# PPIH (Peptidyl-prolyl cis-trans isomerase), Chlorocebus sabaeus

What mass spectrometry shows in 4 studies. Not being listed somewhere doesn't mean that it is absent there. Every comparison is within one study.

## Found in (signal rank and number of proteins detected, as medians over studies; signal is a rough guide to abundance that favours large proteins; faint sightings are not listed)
  Vero E6 cells	rank 660 of 5100 (2 studies, 630 to 680)
  COS-7 cells	rank 960 of 7900 (1 study)
  Vero E6 cells (Chlorocebus sabaeus with Severe acute respiratory syndrome coronavirus 2)	rank 830 of 4400 (3 studies, 670 to 2900)